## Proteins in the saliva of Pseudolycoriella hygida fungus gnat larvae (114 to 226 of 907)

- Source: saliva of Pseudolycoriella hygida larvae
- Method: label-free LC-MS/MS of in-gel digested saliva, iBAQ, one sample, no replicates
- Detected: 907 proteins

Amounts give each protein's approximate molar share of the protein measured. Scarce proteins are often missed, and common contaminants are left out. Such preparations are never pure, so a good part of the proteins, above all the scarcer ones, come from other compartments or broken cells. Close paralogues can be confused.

gene_or_accession	protein	share (%)
Bhyg_01657-RAproteinName:"SimilartoAnxB9	Bhyg_01657-RA protein Name:Similar to AnxB9 Annexin B9 (Drosophila melanogaster) AED:0.01 eAED:0.01 QI:711	0.13
Bhyg_13542-RAproteinName:"SimilartoTktl2	Bhyg_13542-RA protein Name:Similar to Tktl2 Transketolase-like protein 2 (Mus musculus) AED:0.09 eAED:0.09 QI:196	0.12
Bhyg_06757-RAproteinName:"SimilartoChymo	Bhyg_06757-RA protein Name:Similar to Chymotrypsin BI (Penaeus vannamei) AED:0.04 eAED:0.04 QI:38	0.12
Bhyg_17022-RAproteinName:"SimilartoZincm	Bhyg_17022-RA protein Name:Similar to Zinc metalloproteinase nas-8 (Steinernema carpocapsae) AED:0.21 eAED:0.34 QI:0	0.12
Bhyg_04929-RAproteinName:"SimilartoPutat	Bhyg_04929-RA protein Name:Similar to Putative defense protein Hdd11-like (Manduca sexta) AED:0.06 eAED:0.06 QI:374	0.12
Bhyg_17877-RAproteinName:"SimilartoApoli	Bhyg_17877-RA protein Name:Similar to Apolipophorins (Locusta migratoria) AED:0.40 eAED:0.40 QI:0	0.12
Bhyg_06524-RAproteinName:"SimilartoMipp1	Bhyg_06524-RA protein Name:Similar to Mipp1 Multiple inositol polyphosphate phosphatase 1 (Drosophila melanogaster) AED:0.07 eAED:0.07 QI:186	0.12
Bhyg_07083-RAproteinName:"SimilartoCD109	Bhyg_07083-RA protein Name:Similar to CD109 CD109 antigen (Homo sapiens) AED:0.04 eAED:0.04 QI:194	0.11
Bhyg_13410-RAproteinName:"SimilartoVha26	Bhyg_13410-RA protein Name:Similar to Vha26 V-type proton ATPase subunit E (Drosophila melanogaster) AED:0.11 eAED:0.11 QI:334	0.11
Bhyg_07071-RAproteinName:"SimilartoAPN1A	Bhyg_07071-RA protein Name:Similar to APN1 Aminopeptidase N (Plutella xylostella) AED:0.02 eAED:0.03 QI:26	0.11
Bhyg_04659-RAproteinName:"SimilartoRpS17	Bhyg_04659-RA protein Name:Similar to RpS17 40S ribosomal protein S17 (Drosophila melanogaster) AED:0.37 eAED:0.37 QI:262	0.11
Bhyg_06023-RAproteinName:"Proteinofunkno	Bhyg_06023-RA protein Name:Protein of unknown function AED:0.00 eAED:0.00 QI:52	0.11
Bhyg_02255-RAproteinName:"Proteinofunkno	Bhyg_02255-RA protein Name:Protein of unknown function AED:0.01 eAED:0.01 QI:66	0.11
Bhyg_08957-RAproteinName:"SimilartoPPO2P	Bhyg_08957-RA protein Name:Similar to PPO2 Phenoloxidase 2 (Drosophila melanogaster) AED:0.04 eAED:0.04 QI:91	0.11
Bhyg_07747-RAproteinName:"SimilartoPGRP-	Bhyg_07747-RA protein Name:Similar to PGRP-SC2 Peptidoglycan-recognition protein SC2 (Drosophila simulans) AED:0.09 eAED:0.09 QI:153	0.1
Bhyg_08917-RAproteinName:"Similartoada2A	Bhyg_08917-RA protein Name:Similar to ada2 Adenosine deaminase 2 (Xenopus laevis) AED:0.38 eAED:0.35 QI:23	0.1
Bhyg_07513-RAproteinName:"SimilartoLrrc1	Bhyg_07513-RA protein Name:Similar to Lrrc15 Leucine-rich repeat-containing protein 15 (Rattus norvegicus) AED:0.16 eAED:0.16 QI:489	0.1
Bhyg_16752-RAproteinName:"SimilartoPrss1	Bhyg_16752-RA protein Name:Similar to Prss16 Thymus-specific serine protease (Mus musculus) AED:0.11 eAED:0.09 QI:0	0.1
Bhyg_12108-RAproteinName:"SimilartoNPC2N	Bhyg_12108-RA protein Name:Similar to NPC2 NPC intracellular cholesterol transporter 2 (Bos taurus) AED:0.00 eAED:0.00 QI:24	0.1
Bhyg_08070-RAproteinName:"SimilartoeEF1a	Bhyg_08070-RA protein Name:Similar to eEF1alpha1 Elongation factor 1-alpha 1 (Drosophila melanogaster) AED:0.30 eAED:0.30 QI:0	0.099
Bhyg_09080-RAproteinName:"SimilartoActin	Bhyg_09080-RA protein Name:Similar to Actin, muscle (Manduca sexta) AED:0.04 eAED:0.04 QI:58	0.099
Bhyg_04176-RAproteinName:"SimilartoTctpT	Bhyg_04176-RA protein Name:Similar to Tctp Translationally-controlled tumor protein homolog (Plutella xylostella) AED:0.39 eAED:0.39 QI:100	0.097
Bhyg_16783-RAproteinName:"SimilartoEnoEn	Bhyg_16783-RA protein Name:Similar to Eno Enolase (Drosophila melanogaster) AED:0.25 eAED:0.29 QI:0	0.095
Bhyg_15933-RAproteinName:"SimilartoCD109	Bhyg_15933-RA protein Name:Similar to CD109 CD109 antigen (Homo sapiens) AED:0.02 eAED:0.02 QI:306	0.095
Bhyg_12880-RAproteinName:"SimilartoRpS19	Bhyg_12880-RA protein Name:Similar to RpS19a 40S ribosomal protein S19a (Drosophila melanogaster) AED:0.06 eAED:0.06 QI:155	0.095
Bhyg_14716-RAproteinName:"SimilartoGATMG	Bhyg_14716-RA protein Name:Similar to GATM Glycine amidinotransferase, mitochondrial (Sus scrofa) AED:0.73 eAED:0.94 QI:0	0.095
Bhyg_15395-RAproteinName:"SimilartoCathe	Bhyg_15395-RA protein Name:Similar to Cathepsin L (Sarcophaga peregrina) AED:0.04 eAED:0.04 QI:10	0.093
Bhyg_18020-RAproteinName:"SimilartoASTLA	Bhyg_18020-RA protein Name:Similar to ASTL Astacin-like metalloendopeptidase (Homo sapiens) AED:0.23 eAED:0.31 QI:0	0.093
Bhyg_08864-RAproteinName:"Proteinofunkno	Bhyg_08864-RA protein Name:Protein of unknown function AED:0.22 eAED:0.40 QI:28	0.092
Bhyg_11902-RAproteinName:"SimilartoTpiTr	Bhyg_11902-RA protein Name:Similar to Tpi Triosephosphate isomerase (Culex tarsalis) AED:0.13 eAED:0.13 QI:39	0.091
Bhyg_11035-RAproteinName:"SimilartoRpS15	Bhyg_11035-RA protein Name:Similar to RpS15Aa 40S ribosomal protein S15a (Drosophila yakuba) AED:0.04 eAED:0.04 QI:484	0.09
Bhyg_14865-RAproteinName:"Similartoanon-	Bhyg_14865-RA protein Name:Similar to anon-37Cs Protein anon-37Cs (Drosophila lebanonensis) AED:0.36 eAED:0.36 QI:60	0.089
Bhyg_07269-RAproteinName:"SimilartoGALMG	Bhyg_07269-RA protein Name:Similar to GALM Galactose mutarotase (Bos taurus) AED:0.10 eAED:0.07 QI:126	0.089
Bhyg_10085-RAproteinName:"SimilartoPgam2	Bhyg_10085-RA protein Name:Similar to Pgam2 Phosphoglycerate mutase 2 (Mus musculus) AED:0.05 eAED:0.05 QI:174	0.087
Bhyg_07219-RAproteinName:"Similarto14-3-	Bhyg_07219-RA protein Name:Similar to 14-3-3zeta 14-3-3 protein zeta (Aedes aegypti) AED:0.51 eAED:0.51 QI:0	0.086
Bhyg_14604-RAproteinName:"Proteinofunkno	Bhyg_14604-RA protein Name:Protein of unknown function AED:0.05 eAED:0.05 QI:551	0.084
Bhyg_13174-RAproteinName:"SimilartoAPODA	Bhyg_13174-RA protein Name:Similar to APOD Apolipoprotein D (Homo sapiens) AED:0.00 eAED:0.00 QI:195	0.083
Bhyg_13722-RAproteinName:"Proteinofunkno	Bhyg_13722-RA protein Name:Protein of unknown function AED:0.78 eAED:0.86 QI:58	0.083
Bhyg_10047-RAproteinName:"Proteinofunkno	Bhyg_10047-RA protein Name:Protein of unknown function AED:0.00 eAED:0.00 QI:194	0.082
Bhyg_10841-RAproteinName:"Proteinofunkno	Bhyg_10841-RA protein Name:Protein of unknown function AED:0.48 eAED:0.48 QI:188	0.082
Bhyg_04556-RAproteinName:"SimilartoRpS16	Bhyg_04556-RA protein Name:Similar to RpS16 40S ribosomal protein S16 (Aedes aegypti) AED:0.35 eAED:0.35 QI:0	0.082
Bhyg_13269-RAproteinName:"SimilartoRpLP0	Bhyg_13269-RA protein Name:Similar to RpLP0 60S acidic ribosomal protein P0 (Ceratitis capitata) AED:0.20 eAED:0.21 QI:20	0.079
Bhyg_01774-RAproteinName:"SimilartoDPP7D	Bhyg_01774-RA protein Name:Similar to DPP7 Dipeptidyl peptidase 2 (Homo sapiens) AED:0.02 eAED:0.04 QI:144	0.079
Bhyg_14395-RAproteinName:"SimilartoRpS13	Bhyg_14395-RA protein Name:Similar to RpS13 40S ribosomal protein S13 (Fragment) (Musca domestica) AED:0.03 eAED:0.03 QI:458	0.079
Bhyg_17033-RAproteinName:"SimilartoCHYM2	Bhyg_17033-RA protein Name:Similar to CHYM2 Chymotrypsin-2 (Anopheles gambiae) AED:0.14 eAED:0.14 QI:379	0.077
Bhyg_11510-RAproteinName:"Proteinofunkno	Bhyg_11510-RA protein Name:Protein of unknown function AED:0.95 eAED:0.95 QI:0	0.077
Bhyg_13095-RAproteinName:"SimilartocelDE	Bhyg_13095-RA protein Name:Similar to celD Endoglucanase E-4 (Thermobifida fusca) AED:0.19 eAED:0.19 QI:0	0.076
Bhyg_16753-RAproteinName:"SimilartoDPP7D	Bhyg_16753-RA protein Name:Similar to DPP7 Dipeptidyl peptidase 2 (Homo sapiens) AED:0.11 eAED:0.12 QI:0	0.075
Bhyg_15996-RAproteinName:"SimilartoPxdPe	Bhyg_15996-RA protein Name:Similar to Pxd Peroxidase (Drosophila melanogaster) AED:0.02 eAED:0.03 QI:477	0.075
Bhyg_14273-RAproteinName:"Similarto14-3-	Bhyg_14273-RA protein Name:Similar to 14-3-3epsilon 14-3-3 protein epsilon (Drosophila melanogaster) AED:0.41 eAED:0.41 QI:36	0.073
Bhyg_00665-RAproteinName:"Similartorpl27	Bhyg_00665-RA protein Name:Similar to rpl27 60S ribosomal protein L27 (Danio rerio) AED:0.03 eAED:0.03 QI:437	0.073
Bhyg_15782-RAproteinName:"Proteinofunkno	Bhyg_15782-RA protein Name:Protein of unknown function AED:0.37 eAED:0.47 QI:16	0.072
Bhyg_02682-RAproteinName:"SimilartoRpS12	Bhyg_02682-RA protein Name:Similar to RpS12 40S ribosomal protein S12 (Drosophila melanogaster) AED:0.33 eAED:0.33 QI:121	0.072
Bhyg_05817-RAproteinName:"SimilartoPtgr1	Bhyg_05817-RA protein Name:Similar to Ptgr1 Prostaglandin reductase 1 (Cavia porcellus) AED:0.33 eAED:0.24 QI:291	0.071
Bhyg_02019-RAproteinName:"SimilartoRpS18	Bhyg_02019-RA protein Name:Similar to RpS18 40S ribosomal protein S18 (Spodoptera frugiperda) AED:0.11 eAED:0.11 QI:130	0.07
Bhyg_07886-RAproteinName:"SimilartoRpL18	Bhyg_07886-RA protein Name:Similar to RpL18 60S ribosomal protein L18 (Drosophila melanogaster) AED:0.25 eAED:0.25 QI:96	0.07
Bhyg_11618-RAproteinName:"Similartonpl-a	Bhyg_11618-RA protein Name:Similar to npl-a N-acetylneuraminate lyase A (Xenopus laevis) AED:0.07 eAED:0.07 QI:531	0.07
Bhyg_11620-RAproteinName:"SimilartoCTHCy	Bhyg_11620-RA protein Name:Similar to CTH Cystathionine gamma-lyase (Sus scrofa) AED:0.23 eAED:0.26 QI:0	0.07
Bhyg_06526-RAproteinName:"SimilartoHsp83	Bhyg_06526-RA protein Name:Similar to Hsp83 Heat shock protein 83 (Drosophila auraria) AED:0.26 eAED:0.26 QI:0	0.07
Bhyg_07076-RAproteinName:"SimilartoNatte	Bhyg_07076-RA protein Name:Similar to Natterin-4 (Thalassophryne nattereri) AED:0.08 eAED:0.08 QI:162	0.069
Bhyg_08122-RAproteinName:"SimilartoPDIA3	Bhyg_08122-RA protein Name:Similar to PDIA3 Protein disulfide-isomerase A3 (Pongo abelii) AED:0.39 eAED:0.39 QI:455	0.069
Bhyg_12535-RAproteinName:"SimilartoEndoc	Bhyg_12535-RA protein Name:Similar to Endocuticle structural protein SgAbd-6 (Schistocerca gregaria) AED:0.01 eAED:0.01 QI:283	0.069
Bhyg_14867-RAproteinName:"SimilartoPaoxP	Bhyg_14867-RA protein Name:Similar to Paox Peroxisomal N(1)-acetyl-spermine/spermidine oxidase (Mus musculus) AED:0.53 eAED:0.55 QI:0	0.067
Bhyg_16918-RAproteinName:"Proteinofunkno	Bhyg_16918-RA protein Name:Protein of unknown function AED:0.00 eAED:0.00 QI:445	0.067
Bhyg_14382-RAproteinName:"SimilartocsgAC	Bhyg_14382-RA protein Name:Similar to csgA C-factor (Myxococcus xanthus) AED:0.00 eAED:0.00 QI:447	0.067
Bhyg_03263-RAproteinName:"SimilartoRpS20	Bhyg_03263-RA protein Name:Similar to RpS20 40S ribosomal protein S20 (Drosophila melanogaster) AED:0.16 eAED:0.16 QI:268	0.066
Bhyg_01213-RAproteinName:"Proteinofunkno	Bhyg_01213-RA protein Name:Protein of unknown function AED:0.21 eAED:0.21 QI:50	0.066
Bhyg_17732-RAproteinName:"SimilartoReg2L	Bhyg_17732-RA protein Name:Similar to Reg2 Lithostathine-2 (Mus musculus) AED:0.29 eAED:0.29 QI:33	0.066
Bhyg_10331-RAproteinName:"SimilartoCyp1P	Bhyg_10331-RA protein Name:Similar to Cyp1 Peptidyl-prolyl cis-trans isomerase (Drosophila melanogaster) AED:0.08 eAED:0.08 QI:160	0.066
Bhyg_02710-RAproteinName:"SimilartoGstD1	Bhyg_02710-RA protein Name:Similar to GstD1 Glutathione S-transferase 1, isoform C (Anopheles gambiae) AED:0.17 eAED:0.17 QI:503	0.065
Bhyg_05065-RAproteinName:"SimilartoeEF2E	Bhyg_05065-RA protein Name:Similar to eEF2 Eukaryotic translation elongation factor 2 (Drosophila melanogaster) AED:0.04 eAED:0.04 QI:655	0.065
Bhyg_15406-RAproteinName:"SimilartoAAEL0	Bhyg_15406-RA protein Name:Similar to AAEL002956 Probable citrate synthase 1, mitochondrial (Aedes aegypti) AED:0.22 eAED:0.22 QI:0	0.065
Bhyg_09752-RAproteinName:"SimilartoRngtt	Bhyg_09752-RA protein Name:Similar to Rngtt mRNA-capping enzyme (Mus musculus) AED:0.20 eAED:0.21 QI:58	0.063
Bhyg_08029-RAproteinName:"SimilartoAKR1E	Bhyg_08029-RA protein Name:Similar to AKR1E2 1,5-anhydro-D-fructose reductase (Sus scrofa) AED:0.10 eAED:0.10 QI:132	0.063
Bhyg_11043-RAproteinName:"SimilartoRpS10	Bhyg_11043-RA protein Name:Similar to RpS10b 40S ribosomal protein S10b (Drosophila melanogaster) AED:0.50 eAED:0.50 QI:0	0.063
Bhyg_05484-RAproteinName:"Similartopan-1	Bhyg_05484-RA protein Name:Similar to pan-1 P-granule-associated novel protein 1 (Caenorhabditis elegans) AED:0.28 eAED:0.28 QI:265	0.061
Bhyg_06104-RAproteinName:"SimilartoAKR1B	Bhyg_06104-RA protein Name:Similar to AKR1B10 Aldo-keto reductase family 1 member B10 (Homo sapiens) AED:0.26 eAED:0.33 QI:87	0.06
Bhyg_13254-RAproteinName:"SimilartoMDH2M	Bhyg_13254-RA protein Name:Similar to MDH2 Malate dehydrogenase, mitochondrial (Homo sapiens) AED:0.23 eAED:0.23 QI:37	0.06
Bhyg_17887-RAproteinName:"SimilartoChymo	Bhyg_17887-RA protein Name:Similar to Chymotrypsin-1 (Solenopsis invicta) AED:0.00 eAED:0.00 QI:67	0.06
Bhyg_10593-RAproteinName:"SimilartoAldh1	Bhyg_10593-RA protein Name:Similar to Aldh1a7 Aldehyde dehydrogenase, cytosolic 1 (Mus musculus) AED:0.10 eAED:0.10 QI:257	0.06
Bhyg_05690-RAproteinName:"Proteinofunkno	Bhyg_05690-RA protein Name:Protein of unknown function AED:0.04 eAED:0.04 QI:148	0.06
Bhyg_11275-RAproteinName:"SimilartoAAEL0	Bhyg_11275-RA protein Name:Similar to AAEL002464 V-type proton ATPase subunit F (Aedes aegypti) AED:0.16 eAED:0.16 QI:46	0.059
Bhyg_05264-RAproteinName:"Proteinofunkno	Bhyg_05264-RA protein Name:Protein of unknown function AED:0.11 eAED:0.11 QI:111	0.058
Bhyg_08548-RAproteinName:"SimilartoRpl12	Bhyg_08548-RA protein Name:Similar to Rpl12 60S ribosomal protein L12 (Rattus norvegicus) AED:0.43 eAED:0.44 QI:318	0.058
Bhyg_13397-RAproteinName:"SimilartoMyoph	Bhyg_13397-RA protein Name:Similar to Myophilin (Echinococcus granulosus) AED:0.36 eAED:0.36 QI:83	0.058
Bhyg_16052-RAproteinName:"SimilartoRpL18	Bhyg_16052-RA protein Name:Similar to RpL18A 60S ribosomal protein L18a (Drosophila melanogaster) AED:0.11 eAED:0.11 QI:74	0.058
Bhyg_14109-RAproteinName:"SimilartoSpn27	Bhyg_14109-RA protein Name:Similar to Spn27A Serine protease inhibitor 27A (Drosophila melanogaster) AED:0.08 eAED:0.08 QI:281	0.058
Bhyg_02461-RAproteinName:"Proteinofunkno	Bhyg_02461-RA protein Name:Protein of unknown function AED:0.00 eAED:0.00 QI:122	0.058
Bhyg_03652-RAproteinName:"Proteinofunkno	Bhyg_03652-RA protein Name:Protein of unknown function AED:0.63 eAED:1.00 QI:0	0.058
Bhyg_06254-RAproteinName:"Proteinofunkno	Bhyg_06254-RA protein Name:Protein of unknown function AED:0.17 eAED:0.27 QI:0	0.057
Bhyg_09967-RAproteinName:"Proteinofunkno	Bhyg_09967-RA protein Name:Protein of unknown function AED:0.17 eAED:0.17 QI:233	0.057
Bhyg_14458-RAproteinName:"SimilartotsrCo	Bhyg_14458-RA protein Name:Similar to tsr Cofilin/actin-depolymerizing factor homolog (Drosophila melanogaster) AED:0.05 eAED:0.05 QI:63	0.056
Bhyg_13728-RAproteinName:"SimilartoRpS25	Bhyg_13728-RA protein Name:Similar to RpS25 40S ribosomal protein S25 (Spodoptera frugiperda) AED:0.18 eAED:0.18 QI:94	0.054
Bhyg_11395-RAproteinName:"SimilartoAGAP0	Bhyg_11395-RA protein Name:Similar to AGAP011777 40S ribosomal protein SA (Anopheles gambiae) AED:0.27 eAED:0.27 QI:0	0.054
Bhyg_10573-RAproteinName:"SimilartoGstD7	Bhyg_10573-RA protein Name:Similar to GstD7 Glutathione S-transferase D7 (Drosophila melanogaster) AED:0.00 eAED:0.00 QI:428	0.053
Bhyg_04552-RAproteinName:"SimilartoPgiGl	Bhyg_04552-RA protein Name:Similar to Pgi Glucose-6-phosphate isomerase (Drosophila yakuba) AED:0.08 eAED:0.08 QI:0	0.053
Bhyg_08744-RAproteinName:"Similartoakr1a	Bhyg_08744-RA protein Name:Similar to akr1a1a Aldo-keto reductase family 1 member A1-A (Danio rerio) AED:0.07 eAED:0.07 QI:122	0.053
Bhyg_12893-RAproteinName:"SimilartoRpL31	Bhyg_12893-RA protein Name:Similar to RpL31 60S ribosomal protein L31 (Drosophila virilis) AED:0.15 eAED:0.15 QI:348	0.053
Bhyg_04792-RAproteinName:"SimilartoTMPRS	Bhyg_04792-RA protein Name:Similar to TMPRSS9 Transmembrane protease serine 9 (Homo sapiens) AED:0.08 eAED:0.09 QI:73	0.053
Bhyg_01874-RAproteinName:"SimilartoCalmo	Bhyg_01874-RA protein Name:Similar to Calmodulin (Strongylocentrotus intermedius) AED:0.39 eAED:0.39 QI:0	0.051
Bhyg_10194-RAproteinName:"SimilartoAlcoh	Bhyg_10194-RA protein Name:Similar to Alcohol dehydrogenase class-3 (Sparus aurata) AED:0.05 eAED:0.05 QI:164	0.051
Bhyg_15855-RAproteinName:"SimilartoEndoc	Bhyg_15855-RA protein Name:Similar to Endocuticle structural protein SgAbd-6 (Schistocerca gregaria) AED:0.43 eAED:0.43 QI:0	0.051
Bhyg_04559-RAproteinName:"Proteinofunkno	Bhyg_04559-RA protein Name:Protein of unknown function AED:0.37 eAED:0.58 QI:32	0.05
Bhyg_16196-RAproteinName:"SimilartoRpS84	Bhyg_16196-RA protein Name:Similar to RpS8 40S ribosomal protein S8 (Drosophila melanogaster) AED:0.25 eAED:0.31 QI:96	0.05
Bhyg_09943-RAproteinName:"SimilartoPafah	Bhyg_09943-RA protein Name:Similar to Pafah1b2 Platelet-activating factor acetylhydrolase IB subunit alpha2 (Rattus norvegicus) AED:0.00 eAED:0.00 QI:243	0.049
Bhyg_06248-RAproteinName:"Similartolec-3	Bhyg_06248-RA protein Name:Similar to lec-3 32 kDa beta-galactoside-binding lectin lec-3 (Caenorhabditis elegans) AED:0.29 eAED:0.29 QI:0	0.049
Bhyg_08735-RAproteinName:"Proteinofunkno	Bhyg_08735-RA protein Name:Protein of unknown function AED:0.12 eAED:0.12 QI:238	0.049
Bhyg_17155-RAproteinName:"SimilartoVenom	Bhyg_17155-RA protein Name:Similar to Venom carboxylesterase-6 (Apis mellifera) AED:0.19 eAED:0.20 QI:0	0.049
Bhyg_00578-RAproteinName:"SimilartoPheny	Bhyg_00578-RA protein Name:Similar to Phenylalanine 2-monooxygenase precursor (Pseudomonas sp.) AED:0.15 eAED:0.17 QI:0	0.048
Bhyg_01327-RAproteinName:"SimilartoRPL21	Bhyg_01327-RA protein Name:Similar to RPL21 60S ribosomal protein L21 (Chinchilla lanigera) AED:0.31 eAED:0.31 QI:0	0.048
Bhyg_05483-RAproteinName:"SimilartoFkbp2	Bhyg_05483-RA protein Name:Similar to Fkbp2 Peptidyl-prolyl cis-trans isomerase FKBP2 (Mus musculus) AED:0.21 eAED:0.21 QI:40	0.048
Bhyg_09929-RAproteinName:"SimilartoPyKPy	Bhyg_09929-RA protein Name:Similar to PyK Pyruvate kinase (Drosophila melanogaster) AED:0.11 eAED:0.11 QI:35	0.048
Bhyg_15910-RAproteinName:"SimilartoEndoc	Bhyg_15910-RA protein Name:Similar to Endocuticle structural glycoprotein SgAbd-9 (Schistocerca gregaria) AED:0.00 eAED:0.00 QI:322	0.048